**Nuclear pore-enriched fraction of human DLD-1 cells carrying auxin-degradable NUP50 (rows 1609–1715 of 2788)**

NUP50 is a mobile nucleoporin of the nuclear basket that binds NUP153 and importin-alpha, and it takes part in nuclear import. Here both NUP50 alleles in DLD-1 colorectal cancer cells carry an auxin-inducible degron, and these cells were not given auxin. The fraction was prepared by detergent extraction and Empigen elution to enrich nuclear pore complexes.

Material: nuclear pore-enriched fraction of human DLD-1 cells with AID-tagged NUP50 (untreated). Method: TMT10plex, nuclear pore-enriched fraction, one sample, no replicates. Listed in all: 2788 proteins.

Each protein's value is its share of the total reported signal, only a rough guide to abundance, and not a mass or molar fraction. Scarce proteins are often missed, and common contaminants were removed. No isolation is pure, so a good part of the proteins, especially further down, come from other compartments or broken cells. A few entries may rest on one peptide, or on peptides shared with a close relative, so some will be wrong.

1609. CSTF2, Cleavage stimulation factor subunit 2 [35 ppm, annotated in: nucleus]
1610. UBE2I, SUMO-conjugating enzyme UBC9 [35 ppm, annotated in: nucleus and cytoplasm]
1611. PAPOLG, Poly(A) polymerase gamma [35 ppm, annotated in: nucleus]
1612. INTS12, Integrator complex subunit 12 [35 ppm, annotated in: nucleus]
1613. SMN1, Survival motor neuron protein [35 ppm, annotated in: nucleus and gem]
1614. RB1, Retinoblastoma-associated protein [35 ppm, annotated in: nucleus and cytoplasm]
1615. GATAD1, GATA zinc finger domain-containing protein 1 [35 ppm, annotated in: nucleus]
1616. CDKN2AIP, CDKN2A-interacting protein [35 ppm, annotated in: nucleus and nucleoplasm]
1617. ZCCHC8, Zinc finger CCHC domain-containing protein 8 [35 ppm, annotated in: nucleus and nucleoplasm]
1618. HS2ST1, Heparan sulfate 2-O-sulfotransferase 1 [35 ppm, annotated in: Golgi]
1619. SCAF1, Splicing factor, arginine/serine-rich 19 [34 ppm, annotated in: nucleus]
1620. CEP68, Centrosomal protein of 68 kDa [34 ppm, annotated in: cytoplasm and cytoskeleton]
1621. PPAN, Suppressor of SWI4 1 homolog [34 ppm, annotated in: nucleus and nucleolus]
1622. PDCD6IP, Programmed cell death 6-interacting protein [34 ppm, annotated in: cytoplasm and cytosol]
1623. ETF1, Eukaryotic peptide chain release factor subunit 1 [34 ppm, annotated in: cytoplasm]
1624. SNX9, Sorting nexin-9 [34 ppm, annotated in: cytoplasmic vesicle membrane and cell membrane]
1625. PGD, 6-phosphogluconate dehydrogenase, decarboxylating [34 ppm, annotated in: cytoplasm]
1626. CIZ1, Cip1-interacting zinc finger protein [34 ppm, annotated in: nucleus]
1627. WDR74, WD repeat-containing protein 74 [34 ppm, annotated in: nucleus and nucleolus]
1628. BMI1, Polycomb complex protein BMI-1 [34 ppm, annotated in: nucleus and cytoplasm]
1629. DNAJB6, DnaJ homolog subfamily B member 6 [34 ppm, annotated in: cytoplasm and perinuclear region]
1630. GCN1, Stalled ribosome sensor GCN1 [34 ppm, annotated in: cytoplasm]
1631. GEMIN5, Gem-associated protein 5 [34 ppm, annotated in: nucleus and nucleoplasm]
1632. PARP14, Protein mono-ADP-ribosyltransferase PARP14 [34 ppm, annotated in: nucleus and cytoplasm]
1633. TPT1, Translationally-controlled tumor protein [34 ppm, annotated in: cytoplasm]
1634. NCOR2, Nuclear receptor corepressor 2 [34 ppm, annotated in: nucleus]
1635. RPF2, Ribosome production factor 2 homolog [33 ppm, annotated in: nucleus and nucleolus]
1636. LRCH4, Leucine-rich repeat and calponin homology domain-containing protein 4 [33 ppm, annotated in: cell membrane]
1637. DNAJB11, DnaJ homolog subfamily B member 11 [33 ppm, annotated in: endoplasmic reticulum]
1638. MRGBP, MRG/MORF4L-binding protein [33 ppm, annotated in: nucleus]
1639. ALKBH5, RNA demethylase ALKBH5 [33 ppm, annotated in: nucleus]
1640. PXK, PX domain-containing protein kinase-like protein [33 ppm, annotated in: cytoplasm and cell membrane]
1641. POLD3, DNA polymerase delta subunit 3 [33 ppm, annotated in: cytoplasm and nucleus]
1642. WDR12, Ribosome biogenesis protein WDR12 [33 ppm, annotated in: nucleus and nucleolus]
1643. RPL31, Large ribosomal subunit protein eL31 [33 ppm, annotated in: cytoplasm]
1644. SAP30BP, SAP30-binding protein [33 ppm, annotated in: nucleus]
1645. PTPN6, Tyrosine-protein phosphatase non-receptor type 6 [33 ppm, annotated in: cytoplasm and nucleus]
1646. BRCC3, Lys-63-specific deubiquitinase BRCC36 [33 ppm, annotated in: nucleus and cytoplasm]
1647. ELOC, Elongin-C [33 ppm, annotated in: nucleus]
1648. TDRD3, Tudor domain-containing protein 3 [33 ppm, annotated in: cytoplasm and nucleus]
1649. FAM133B, Protein FAM133B [33 ppm]
1650. RPS28, Small ribosomal subunit protein eS28 [33 ppm, annotated in: cytoplasm and cytosol]
1651. ARPC4, Actin-related protein 2/3 complex subunit 4 [33 ppm, annotated in: cytoplasm and cytoskeleton]
1652. EIF6, Eukaryotic translation initiation factor 6 [33 ppm, annotated in: cytoplasm and nucleus]
1653. FKBP15, FK506-binding protein 15 [33 ppm, annotated in: cytoplasm and cell projection]
1654. UBAP2, Ubiquitin-associated protein 2 [33 ppm, annotated in: nucleus and chromosome]
1655. CORO2A, Coronin-2A [33 ppm]
1656. DNAJC8, DnaJ homolog subfamily C member 8 [33 ppm, annotated in: nucleus]
1657. ZRANB2, Zinc finger Ran-binding domain-containing protein 2 [32 ppm, annotated in: nucleus]
1658. CBLL1, E3 ubiquitin-protein ligase Hakai [32 ppm, annotated in: nucleus and nucleoplasm]
1659. VRK3, Serine/threonine-protein kinase VRK3 [32 ppm, annotated in: nucleus and cytoplasm]
1660. ZNF148, Zinc finger protein 148 [32 ppm, annotated in: nucleus]
1661. PICALM, Phosphatidylinositol-binding clathrin assembly protein [32 ppm, annotated in: cell membrane and membrane]
1662. PACSIN2, Protein kinase C and casein kinase substrate in neurons protein 2 [32 ppm, annotated in: cytoplasm and cytoskeleton]
1663. MED19, Mediator of RNA polymerase II transcription subunit 19 [32 ppm, annotated in: nucleus]
1664. PPP1CC, Serine/threonine-protein phosphatase PP1-gamma catalytic subunit [32 ppm, annotated in: cytoplasm and nucleus]
1665. EIF3G, Eukaryotic translation initiation factor 3 subunit G [32 ppm, annotated in: cytoplasm and nucleus]
1666. BMP2K, BMP-2-inducible protein kinase [32 ppm, annotated in: nucleus]
1667. SATB2, DNA-binding protein SATB2 [32 ppm, annotated in: nucleus]
1668. CTNNBL1, Beta-catenin-like protein 1 [32 ppm, annotated in: nucleus and cytoplasm]
1669. NHP2, H/ACA ribonucleoprotein complex subunit 2 [32 ppm, annotated in: nucleus and nucleolus]
1670. DAPK3, Death-associated protein kinase 3 [32 ppm, annotated in: nucleus and pml body]
1671. DAAM1, Disheveled-associated activator of morphogenesis 1 [32 ppm, annotated in: cytoplasm and cytoskeleton]
1672. DBT, Lipoamide acyltransferase component of branched-chain alpha-keto acid dehydrogenase complex, mitochondrial [32 ppm, annotated in: mitochondrion]
1673. HTATSF1, 17S U2 SnRNP complex component HTATSF1 [32 ppm, annotated in: nucleus and chromosome]
1674. ING5, Inhibitor of growth protein 5 [32 ppm, annotated in: nucleus and chromosome]
1675. CDK19, Cyclin-dependent kinase 19 [32 ppm, annotated in: cytoplasm and perinuclear region]
1676. NOC4L, Nucleolar complex protein 4 homolog [32 ppm, annotated in: nucleus and nucleolus]
1677. CSNK2A1, Casein kinase II subunit alpha [32 ppm, annotated in: nucleus]
1678. TP53BP2, Apoptosis-stimulating of p53 protein 2 [32 ppm, annotated in: cytoplasm and perinuclear region]
1679. RPL10, Large ribosomal subunit protein uL16 [32 ppm, annotated in: cytoplasm]
1680. CCT5, T-complex protein 1 subunit epsilon [32 ppm, annotated in: cytoplasm and cytoskeleton]
1681. PPIP5K2, Inositol hexakisphosphate and diphosphoinositol-pentakisphosphate kinase 2 [32 ppm, annotated in: cytoplasm and cytosol]
1682. INO80C, INO80 complex subunit C [32 ppm, annotated in: nucleus]
1683. CNNM3, Metal transporter CNNM3 [32 ppm, annotated in: cell membrane]
1684. DHX30, ATP-dependent RNA helicase DHX30 [32 ppm, annotated in: cytoplasm and mitochondrion]
1685. TAF12, Transcription initiation factor TFIID subunit 12 [31 ppm, annotated in: nucleus]
1686. MAP4K3, Mitogen-activated protein kinase kinase kinase kinase 3 [31 ppm]
1687. CDC16, Cell division cycle protein 16 homolog [31 ppm, annotated in: cytoplasm and cytoskeleton]
1688. PHB2, Prohibitin-2 [31 ppm, annotated in: mitochondrion and cytoplasm]
1689. HELZ2, 3'-5' exoribonuclease HELZ2 [31 ppm, annotated in: cytoplasm]
1690. TRIM26, Tripartite motif-containing protein 26 [31 ppm, annotated in: cytoplasm and nucleus]
1691. SBF1, Myotubularin-related protein 5 [31 ppm, annotated in: cytoplasm and perinuclear region]
1692. DNAJC9, DnaJ homolog subfamily C member 9 [31 ppm, annotated in: nucleus and cytoplasm]
1693. NCBP1, Nuclear cap-binding protein subunit 1 [31 ppm, annotated in: nucleus and cytoplasm]
1694. RBMX2, RNA-binding motif protein, X-linked 2 [31 ppm, annotated in: nucleus]
1695. BLM, RecQ-like DNA helicase BLM [31 ppm, annotated in: nucleus]
1696. NUSAP1, Nucleolar and spindle-associated protein 1 [31 ppm, annotated in: cytoplasm and nucleus]
1697. BACC1, BPTF-associated chromatin complex component 1 [30 ppm, annotated in: nucleus]
1698. SPICE1, Spindle and centriole-associated protein 1 [30 ppm, annotated in: cytoplasm and cytoskeleton]
1699. CNP, 2',3'-cyclic-nucleotide 3'-phosphodiesterase [30 ppm, annotated in: membrane and melanosome]
1700. DECR2, Peroxisomal 2,4-dienoyl-CoA reductase [(3E)-enoyl-CoA-producing] [30 ppm, annotated in: peroxisome]
1701. TRMT61A, tRNA (adenine(58)-N(1))-methyltransferase catalytic subunit TRMT61A [30 ppm, annotated in: nucleus]
1702. PSMD7, 26S proteasome non-ATPase regulatory subunit 7 [30 ppm]
1703. NXT1, NTF2-related export protein 1 [30 ppm, annotated in: nucleus and cytoplasm]
1704. RERE, Arginine-glutamic acid dipeptide repeats protein [30 ppm, annotated in: nucleus]
1705. LIN9, Protein lin-9 homolog [30 ppm, annotated in: nucleus and nucleoplasm]
1706. LACTB, Serine beta-lactamase-like protein LACTB, mitochondrial [30 ppm, annotated in: mitochondrion]
1707. NCOA6, Nuclear receptor coactivator 6 [30 ppm, annotated in: nucleus]
1708. RTF2, Replication termination factor 2 [30 ppm, annotated in: chromosome]
1709. AGAP1, Arf-GAP with GTPase, ANK repeat and PH domain-containing protein 1 [30 ppm, annotated in: cytoplasm]
1710. ARHGAP10, Rho GTPase-activating protein 10 [30 ppm, annotated in: cytoplasm and perinuclear region]
1711. FBXO11, F-box only protein 11 [30 ppm, annotated in: nucleus and chromosome]
1712. TP53, Cellular tumor antigen p53 [30 ppm, annotated in: cytoplasm and nucleus]
1713. NIBAN2, Protein Niban 2 [30 ppm, annotated in: cytoplasm and cytosol]
1714. DCTN4, Dynactin subunit 4 [30 ppm, annotated in: cytoplasm and cytoskeleton]
1715. PSMA2, Proteasome subunit alpha type-2 [30 ppm, annotated in: cytoplasm and nucleus]